Staphylococcus aureus ABC transporter protein (SAUSA300_2557) [A0A0H2XI53]

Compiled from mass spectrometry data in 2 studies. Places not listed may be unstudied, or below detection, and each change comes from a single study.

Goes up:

  Staphylococcus aureus JE2 (MRSA) cultures grown on agar; growth on bovine serum vs growth on BHI: 1.9× (n=5)
  Staphylococcus aureus JE2 (MRSA) cultures grown on agar; growth in milk vs growth on BHI: 1.8× (n=5)

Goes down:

  Staphylococcus aureus USA300 Lac (JE2) cells; 6 µM L15 (5 h) vs DMSO: 3.5× (n=4)